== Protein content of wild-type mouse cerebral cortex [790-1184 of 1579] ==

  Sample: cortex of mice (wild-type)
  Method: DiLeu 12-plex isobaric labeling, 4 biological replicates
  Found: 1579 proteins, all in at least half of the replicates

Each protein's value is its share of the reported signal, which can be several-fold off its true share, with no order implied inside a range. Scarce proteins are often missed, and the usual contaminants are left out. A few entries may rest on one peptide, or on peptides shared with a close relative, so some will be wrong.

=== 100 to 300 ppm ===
ATP-binding cassette sub-family F member 1 (Abcf1); Lysophosphatidylserine lipase ABHD12 (Abhd12); Active breakpoint cluster region-related protein (Abr); Complex I assembly factor ACAD9, mitochondrial (Acad9); Acyl-coenzyme A thioesterase 11 (Acot11); Long-chain-fatty-acid--CoA ligase ACSBG1 (Acsbg1); Medium-chain acyl-CoA ligase ACSF2, mitochondrial (Acsf2); Beta-actin-like protein 2 (Actbl2); Alpha-centractin (Actr1a); Actin-related protein 3B (Actr3b); Adenylosuccinate synthetase isozyme 2 (Adss2); Mitochondrial inner membrane m-AAA protease component AFG3L2 (Afg3l2); Arf-GAP with GTPase, ANK repeat and PH domain-containing protein 2 (Agap2); Arf-GAP with GTPase, ANK repeat and PH domain-containing protein 3 (Agap3); Protein argonaute-1 (Ago1); Putative adenosylhomocysteinase 3 (Ahcyl2); Aminoacyl tRNA synthase complex-interacting multifunctional protein 1 (Aimp1); Adenylate kinase 4, mitochondrial (Ak4); Aflatoxin B1 aldehyde reductase member 2 (Akr7a2); CD166 antigen (Alcam); Aldehyde dehydrogenase 1A1 (Aldh1a1).
THO complex subunit 4 (Alyref); N-acetylglucosamine-6-phosphate deacetylase (Amdhd2); Ankyrin repeat and protein kinase domain-containing protein 1 (Ankk1); Anoctamin-10 (Ano10); AP-1 complex subunit gamma-1 (Ap1g1); AP-3 complex subunit mu-2 (Ap3m2); DNA repair nuclease/redox regulator APEX1 (Apex1); Apolipoprotein A-I (Apoa1); Amyloid-beta precursor protein (App); Aquaporin-4 (Aqp4); Coatomer subunit delta (Arcn1); ADP-ribosylation factor 4 (Arf4); ADP-ribosylation factor 6 (Arf6); Rho GTPase-activating protein 32 (Arhgap32); ADP-ribosylation factor-like protein 8B (Arl8b); Actin-related protein 2/3 complex subunit 5-like protein (Arpc5l); Acid ceramidase (Asah1); Argininosuccinate synthase (Ass1); Astrotactin-1 (Astn1); ATPase family AAA domain-containing protein 3A (Atad3a); Atlastin-2 (Atl2).
Copper transport protein ATOX1 (Atox1); ATPase inhibitor, mitochondrial (Atp5if1); V-type proton ATPase 16 kDa proteolipid subunit c (Atp6v0c); Brevican core protein (Bcan); B-cell receptor-associated protein 31 (Bcap31); Breast carcinoma-amplified sequence 1 homolog (Bcas1); BolA-like protein 2 (Bola2); BRI3-binding protein (Bri3bp); Serine/threonine-protein kinase BRSK2 (Brsk2); eIF5-mimic protein 2 (Bzw1); Calcyclin-binding protein (Cacybp); Cell adhesion molecule 4 (Cadm4); Calumenin (Calu); Calpain-2 catalytic subunit (Capn2); Peripheral plasma membrane protein CASK (Cask); Caskin-1 (Caskin1); Carbonyl reductase [NADPH] 3 (Cbr3); Chromobox protein homolog 5 (Cbx5); Coiled-coil domain-containing protein 62 (Ccdc62); Hsp90 co-chaperone Cdc37 (Cdc37); Sororin (Cdca5).
Cadherin-2 (Cdh2); CUGBP Elav-like family member 1 (Celf1); Cofilin-2 (Cfl2); MICOS complex subunit Mic19 (Chchd3); Cysteine and histidine-rich domain-containing protein 1 (Chordc1); Lipid transferase CIDEB (Cideb); Claudin-11 (Cldn11); Chloride intracellular channel protein 4 (Clic4); Calsyntenin-1 (Clstn1); Clavesin-1 (Clvs1); UMP-CMP kinase (Cmpk1); CKLF-like MARVEL transmembrane domain-containing protein 5 (Cmtm5); Cytosolic non-specific dipeptidase (Cndp2); Protein canopy homolog 2 (Cnpy2); CB1 cannabinoid receptor-interacting protein 1 (Cnrip1); Ciliary neurotrophic factor receptor subunit alpha (Cntfr); Contactin-2 (Cntn2); Contactin-associated protein-like 2 (Cntnap2); Collagen alpha-1(I) chain (Col1a1); Catechol O-methyltransferase domain-containing protein 1 (Comtd1); Cytochrome c oxidase subunit 7A2, mitochondrial (Cox7a2).
Cytochrome c oxidase subunit 7C, mitochondrial (Cox7c); Cytoplasmic polyadenylation element-binding protein 4 (Cpeb4); Complexin-2 (Cplx2); Protein disulfide isomerase Creld1 (Creld1); Adapter molecule crk (Crk); Crk-like protein (Crkl); Cathepsin D (Ctsd); Cytochrome b5 type B (Cyb5b); NADH-cytochrome b5 reductase 1 (Cyb5r1); CYFIP-related Rac1 interactor A (Cyria); Drebrin-like protein (Dbnl); Dynactin subunit 4 (Dctn4); Probable ATP-dependent RNA helicase DDX6 (Ddx6); Diacylglycerol kinase zeta (Dgkz); Disks large homolog 3 (Dlg3); Dynein axonemal heavy chain 12 (Dnah12); DnaJ homolog subfamily C member 11 (Dnajc11); DnaJ homolog subfamily C member 5 (Dnajc5); Dipeptidyl peptidase 3 (Dpp3); D-aminoacyl-tRNA deacylase 1 (Dtd1); Cytoplasmic dynein 1 intermediate chain 1 (Dync1i1).
Dynein light chain roadblock-type 1 (Dynlrb1); Enoyl-CoA delta isomerase 1, mitochondrial (Eci1); 116 kDa U5 small nuclear ribonucleoprotein component (Eftud2); Eukaryotic translation initiation factor 1b (Eif1b); Eukaryotic translation initiation factor 3 subunit F (Eif3f); Eukaryotic initiation factor 4A-I (Eif4a1); Eukaryotic translation initiation factor 4E (Eif4e); ELAV-like protein 1 (Elavl1); Elongin-C (Eloc); ER membrane protein complex subunit 8 (Emc8); Bifunctional glutamate/proline--tRNA ligase (Eprs1); ERC protein 2 (Erc2); S-formylglutathione hydrolase (Esd); Fatty acid-binding protein, heart (Fabp3); Protein FAM136A (Fam136a); FERM, ARHGEF and pleckstrin domain-containing protein 1 (Farp1); Phenylalanine--tRNA ligase beta subunit (Farsb); Ubiquitin-like FUBI-ribosomal protein eS30 fusion protein (Fau); Farnesyl pyrophosphate synthase (Fdps); Four and a half LIM domains protein 1 (Fhl1); Mitochondrial fission 1 protein (Fis1).
Ferritin heavy chain (Fth1); FXYD domain-containing ion transport regulator 6 (Fxyd6); Ras GTPase-activating protein-binding protein 1 (G3bp1); Ras GTPase-activating protein-binding protein 2 (G3bp2); Gamma-aminobutyric acid receptor subunit beta-2 (Gabrb2); Glutamate decarboxylase 2 (Gad2); Neutral alpha-glucosidase AB (Ganab); Ganglioside-induced differentiation-associated protein 1-like 1 (Gdap1l1); ARF GTPase-activating protein GIT1 (Git1); Lactoylglutathione lyase (Glo1); Glyoxalase domain-containing protein 4 (Glod4); Glutaredoxin-1 (Glrx); Glutaredoxin-3 (Glrx3); GMP synthase [glutamine-hydrolyzing] (Gmps); Guanine nucleotide-binding protein subunit alpha-11 (Gna11); Guanine nucleotide-binding protein subunit alpha-13 (Gna13); Guanine nucleotide-binding protein G(i) subunit alpha-1 (Gnai1); Guanine nucleotide-binding protein G(i) subunit alpha-3 (Gnai3); Guanine nucleotide-binding protein G(s) subunit alpha isoforms short (Gnas); Guanine nucleotide-binding protein-like 1 (Gnl1); COP9 signalosome complex subunit 1 (Gps1).
Phospholipid hydroperoxide glutathione peroxidase GPX4 (Gpx4); Glyoxylate reductase/hydroxypyruvate reductase (Grhpr); Glutamate receptor 3 (Gria3); GRIP1-associated protein 1 (Gripap1); Beta-adrenergic receptor kinase 1 (Grk2); Metabotropic glutamate receptor 5 (Grm5); Glycogen synthase kinase-3 alpha (Gsk3a); Glutathione S-transferase A4 (Gsta4); Guanylate cyclase soluble subunit beta-1 (Gucy1b1); Histone H2A type 1-H (H2ac12); H2B.U histone 2 (H2bu2); Histidine--tRNA ligase, mitochondrial (Hars2); Hepatoma-derived growth factor (Hdgf); Haloacid dehalogenase-like hydrolase domain-containing protein 2 (Hdhd2); Hepatic and glial cell adhesion molecule (Hepacam); Adenosine 5'-monophosphoramidase HINT2 (Hint2); Huntingtin-interacting protein 1-related protein (Hip1r); Heme oxygenase 2 (Hmox2); Heterogeneous nuclear ribonucleoprotein A/B (Hnrnpab); Heterogeneous nuclear ribonucleoprotein D-like (Hnrnpdl); Heterogeneous nuclear ribonucleoprotein H (Hnrnph1).
Heterogeneous nuclear ribonucleoprotein L-like (Hnrnpll); Hypoxanthine-guanine phosphoribosyltransferase (Hprt1); Hypoxia up-regulated protein 1 (Hyou1); Isoleucine--tRNA ligase, mitochondrial (Iars2); Importin-5 (Ipo5); Importin-7 (Ipo7); Inositol-trisphosphate 3-kinase A (Itpka); Isovaleryl-CoA dehydrogenase, mitochondrial (Ivd); Lysine--tRNA ligase (Kars1); Kelch repeat and BTB domain-containing protein 11 (Kbtbd11); Voltage-gated potassium channel KCNC3 (Kcnc3); Alpha-ketoglutarate dehydrogenase component 4 (Kgd4); Kinesin-like protein KIF1A (Kif1a); Kinesin-like protein KIF2A (Kif2a); Kinesin light chain 1 (Klc1); GTPase KRas (Kras); Laminin subunit beta-2 (Lamb2); Galectin-1 (Lgals1); Lamin-B1 (Lmnb1); Lamin-B2 (Lmnb2); Leucine-rich repeat-containing protein 59 (Lrrc59).
Leukotriene A-4 hydrolase (Lta4h); Latexin (Lxn); Membrane-associated guanylate kinase, WW and PDZ domain-containing protein 1 (Magi1); Microtubule-associated protein 1 light chain 3 beta (Map1lc3b); Dual specificity mitogen-activated protein kinase kinase 4 (Map2k4); MAP6 domain-containing protein 1 (Map6d1); Microtubule-associated protein RP/EB family member 2 (Mapre2); Serine/threonine-protein kinase MARK2 (Mark2); S-adenosylmethionine synthase isoform type-2 (Mat2a); Calcium uniporter protein, mitochondrial (Mcu); Methyl-CpG-binding protein 2 (Mecp2); Glutathione S-transferase 3, mitochondrial (Mgst3); Myelin-associated oligodendrocyte basic protein (Mobp); Adenylyltransferase and sulfurtransferase MOCS3 (Mocs3); 3-mercaptopyruvate sulfurtransferase (Mpst); Cytochrome b (Mt-Cyb); Metallothionein-3 (Mt3); Mitochondrial amidoxime reducing component 2 (Mtarc2); ATP synthase F(0) complex subunit 8 (Mtatp8); Microtubule cross-linking factor 3 (Mtcl3); Mitochondrial fission regulator 1-like (Mtfr1l).
C-1-tetrahydrofolate synthase, cytoplasmic (Mthfd1); Phosphatidylinositol-3-phosphate phosphatase MTMR1 (Mtmr1); Myotubularin-related protein 9 (Mtmr9); NADH-ubiquinone oxidoreductase chain 4 (Mtnd4); Unconventional myosin-XVIIIa (Myo18a); N-acetyl-D-glucosamine kinase (Nagk); Neurobeachin (Nbea); Neutral cholesterol ester hydrolase 1 (Nceh1); Neuronal calcium sensor 1 (Ncs1); Protein NDRG1 (Ndrg1); Protein NDRG3 (Ndrg3); NADH dehydrogenase [ubiquinone] 1 alpha subcomplex subunit 3 (Ndufa3); Cytochrome c oxidase subunit NDUFA4 (Ndufa4); NADH dehydrogenase [ubiquinone] 1 alpha subcomplex subunit 8 (Ndufa8); NADH dehydrogenase [ubiquinone] 1 beta subcomplex subunit 11, mitochondrial (Ndufb11); NADH dehydrogenase [ubiquinone] 1 beta subcomplex subunit 5, mitochondrial (Ndufb5); E3 ubiquitin-protein ligase NEDD4 (Nedd4); NFU1 iron-sulfur cluster scaffold homolog, mitochondrial (Nfu1); Protein NipSnap homolog 2 (Nipsnap2); Protein NipSnap homolog 3B (Nipsnap3b); Glycylpeptide N-tetradecanoyltransferase 1 (Nmt1).
Nodal (Nodal); Neurogranin (Nrgn); 5'(3')-deoxyribonucleotidase, cytosolic type (Nt5c); 5'-nucleotidase domain-containing protein 3 (Nt5dc3); BDNF/NT-3 growth factors receptor (Ntrk2); Nucleobindin-1 (Nucb1); Nuclear ubiquitous casein and cyclin-dependent kinase substrate 1 (Nucks1); Numb-like protein (Numbl); Ornithine aminotransferase, mitochondrial (Oat); Obg-like ATPase 1 (Ola1); Noelin (Olfm1); Oxysterol-binding protein-related protein 8 (Osbpl8); Proliferation-associated protein 2G4 (Pa2g4); Phosphofurin acidic cluster sorting protein 1 (Pacs1); Platelet-activating factor acetylhydrolase IB subunit alpha2 (Pafah1b2); Bifunctional phosphoribosylaminoimidazole carboxylase/phosphoribosylaminoimidazole succinocarboxamide synthetase (Paics); Serine/threonine-protein kinase PAK 3 (Pak3); Protein mono-ADP-ribosyltransferase PARP14 (Parp14); Protein-L-isoaspartate(D-aspartate) O-methyltransferase (Pcmt1); Calmodulin regulator protein PCP4 (Pcp4); 28 kDa heat- and acid-stable phosphoprotein (Pdap1).
Programmed cell death protein 5 (Pdcd5); Programmed cell death 6-interacting protein (Pdcd6ip); [Pyruvate dehydrogenase (acetyl-transferring)] kinase isozyme 2, mitochondrial (Pdk2); Glycerol-3-phosphate phosphatase (Pgp); Phosphatase and actin regulator 1 (Phactr1); Phospholipase A-2-activating protein (Plaa); Inactive phospholipase C-like protein 2 (Plcl2); Plastin-3 (Pls3); Peptidyl-prolyl cis-trans isomerase D (Ppid); Protein phosphatase 1H (Ppm1h); Serine/threonine-protein phosphatase PP1-alpha catalytic subunit (Ppp1ca); Protein phosphatase 1 regulatory subunit 1B (Ppp1r1b); Neurabin-2 (Ppp1r9b); Serine/threonine-protein phosphatase 2A 55 kDa regulatory subunit B alpha isoform (Ppp2r2a); Protein kinase C alpha type (Prkca); Prolyl-tRNA synthetase associated domain-containing protein 1 (Prorsd1); Pre-mRNA-processing factor 19 (Prpf19); Ribose-phosphate pyrophosphokinase 1 (Prps1); Phosphoribosyl pyrophosphate synthase-associated protein 1 (Prpsap1); PC4 and SFRS1-interacting protein (Psip1); Proteasome subunit alpha type-7 (Psma7).
Proteasome subunit beta type-1 (Psmb1); 26S proteasome regulatory subunit 7 (Psmc2); 26S proteasome regulatory subunit 6A (Psmc3); 26S proteasome regulatory subunit 6B (Psmc4); 26S proteasome non-ATPase regulatory subunit 11 (Psmd11); 26S proteasome non-ATPase regulatory subunit 4 (Psmd4); 26S proteasome non-ATPase regulatory subunit 6 (Psmd6); Polypyrimidine tract-binding protein 2 (Ptbp2); Protein-tyrosine kinase 2-beta (Ptk2b); Prothymosin alpha (Ptma); Transcriptional regulator protein Pur-beta (Purb); Glycogen phosphorylase, muscle form (Pygm); Ras-related protein Rab-3B (Rab3b); Ras-related protein Rab-5A (Rab5a); Ras-related protein Rab-5B (Rab5b); Ras-related protein Rab-6A (Rab6a); UV excision repair protein RAD23 homolog B (Rad23b); Ras-related protein Ral-A (Rala); Ran-specific GTPase-activating protein (Ranbp1); Ras-related protein Rap-1b (Rap1b); RasGAP-activating-like protein 1 (Rasal1).
RNA-binding protein 39 (Rbm39); Receptor expression-enhancing protein 5 (Reep5); E3 ubiquitin-protein ligase RNF126 (Rnf126); Ribonuclease inhibitor (Rnh1); Aminopeptidase B (Rnpep); Rho-associated protein kinase 2 (Rock2); Protein rogdi homolog (Rogdi); Large ribosomal subunit protein uL16 (Rpl10); Large ribosomal subunit protein eL13 (Rpl13); Large ribosomal subunit protein eL18 (Rpl18); Large ribosomal subunit protein eL20 (Rpl18a); Large ribosomal subunit protein eL21 (Rpl21); Large ribosomal subunit protein eL22 (Rpl22); Large ribosomal subunit protein uL14 (Rpl23); Large ribosomal subunit protein eL27 (Rpl27); Large ribosomal subunit protein uL3 (Rpl3); Large ribosomal subunit protein eL30 (Rpl30); Large ribosomal subunit protein eL31 (Rpl31); Large ribosomal subunit protein eL33 (Rpl35a); Large ribosomal subunit protein eL36 (Rpl36); Large ribosomal subunit protein eL6 (Rpl6).
Large ribosomal subunit protein eL8 (Rpl7a); Large ribosomal subunit protein uL2 (Rpl8); Large ribosomal subunit protein uL6 (Rpl9); Dolichyl-diphosphooligosaccharide--protein glycosyltransferase subunit 1 (Rpn1); Dolichyl-diphosphooligosaccharide--protein glycosyltransferase subunit 2 (Rpn2); Small ribosomal subunit protein uS17 (Rps11); Small ribosomal subunit protein uS15 (Rps13); Small ribosomal subunit protein uS13 (Rps18); Small ribosomal subunit protein uS5 (Rps2); Small ribosomal subunit protein uS12 (Rps23); Small ribosomal subunit protein eS26 (Rps26); Small ribosomal subunit protein uS3 (Rps3); Small ribosomal subunit protein eS1 (Rps3a); Small ribosomal subunit protein uS7 (Rps5); Small ribosomal subunit protein eS7 (Rps7); Small ribosomal subunit protein uS4 (Rps9); Ribosome-binding protein 1 (Rrbp1); RNA-splicing ligase RtcB homolog (Rtcb); Phosphatidylinositol-3-phosphatase SAC1 (Sacm1l); SUMO-activating enzyme subunit 1 (Sae1); Protein SCAI (Scai).
Secretory carrier-associated membrane protein 3 (Scamp3); Secretory carrier-associated membrane protein 5 (Scamp5); Secretogranin-2 (Scg2); Neuroendocrine protein 7B2 (Scg5); Sodium channel regulatory subunit beta-2 (Scn2b); Septin-4 (Septin4); Serine incorporator 1 (Serinc1); Protein SET (Set); Seizure 6-like protein 2 (Sez6l2); Sideroflexin-1 (Sfxn1); SH3 and multiple ankyrin repeat domains protein 1 (Shank1); Vesicular glutamate transporter 2 (Slc17a6); Neutral amino acid transporter A (Slc1a4); Solute carrier family 2, facilitated glucose transporter member 3 (Slc2a3); Large neutral amino acids transporter small subunit 2 (Slc7a8); SWI/SNF-related matrix-associated actin-dependent regulator of chromatin subfamily B member 1 (Smarcb1); Synaptosomal-associated protein 47 (Snap47); Syntaphilin (Snph); Small nuclear ribonucleoprotein Sm D2 (Snrpd2); Sorting nexin-27 (Snx27); Sorbin and SH3 domain-containing protein 2 (Sorbs2).
Spectrin beta chain, erythrocytic (Sptb); SLIT-ROBO Rho GTPase-activating protein 3 (Srgap3); Serine racemase (Srr); Activated RNA polymerase II transcriptional coactivator p15 (Sub1); Nesprin-1 (Syne1); Synaptogyrin-1 (Syngr1); Synaptojanin-2-binding protein (Synj2bp); Synaptophysin-like protein 1 (Sypl1); TBC1 domain family member 10B (Tbc1d10b); Very-long-chain enoyl-CoA reductase (Tecr); Mitochondrial import inner membrane translocase subunit Tim13 (Timm13); Mitochondrial import inner membrane translocase subunit Tim29 (Timm29); Transmembrane emp24 domain-containing protein 2 (Tmed2); Transmembrane protein 65 (Tmem65); Thioredoxin-related transmembrane protein 4 (Tmx4); Tropomyosin alpha-1 chain (Tpm1); Protein-tyrosine sulfotransferase 2 (Tpst2); Transcription intermediary factor 1-beta (Trim28); Translin (Tsn); Tetraspanin-7 (Tspan7); Titin (Ttn).
Tubulin alpha-1A chain (Tuba1a); Tubulin beta-2A chain (Tubb2a); Twinfilin-1 (Twf1); Twinfilin-2 (Twf2); Thioredoxin, mitochondrial (Txn2); SUMO-conjugating enzyme UBC9 (Ube2i); Ubiquitin-conjugating enzyme E2 L3 (Ube2l3); NEDD8-conjugating enzyme Ubc12 (Ube2m); (E3-independent) E2 ubiquitin-conjugating enzyme UBE2O (Ube2o); Ubiquilin-1 (Ubqln1); Ubiquitin carboxyl-terminal hydrolase isozyme L3 (Uchl3); Cytochrome b-c1 complex subunit 9 (Uqcr10); Vesicle-associated membrane protein-associated protein B (Vapb); Valine--tRNA ligase (Vars1); Synaptic vesicle membrane protein VAT-1 homolog (Vat1); Serine/threonine-protein kinase WNK2 (Wnk2); YTH domain-containing family protein 1 (Ythdf1).